**LOC100282762 (Ubiquitin receptor RAD23) in Zea mays [B6TB61]**

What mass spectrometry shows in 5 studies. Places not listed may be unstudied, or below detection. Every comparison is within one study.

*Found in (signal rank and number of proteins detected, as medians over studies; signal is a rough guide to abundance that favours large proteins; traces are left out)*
* root; #830 of 3100 (2 studies, 360 to 1300)
* leaf; #860 of 1600 (2 studies, 760 to 950)

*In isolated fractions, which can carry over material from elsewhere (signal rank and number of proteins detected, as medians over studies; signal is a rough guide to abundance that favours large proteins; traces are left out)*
* leaf, depleted of abundant proteins; #590 of 2100 (1 study)

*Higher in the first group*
* leaves of popcorn maize seedlings of the osmotic-tolerant inbred line 1824-2; PEG osmotic stress vs control in tolerant line: 2.8× (n=3)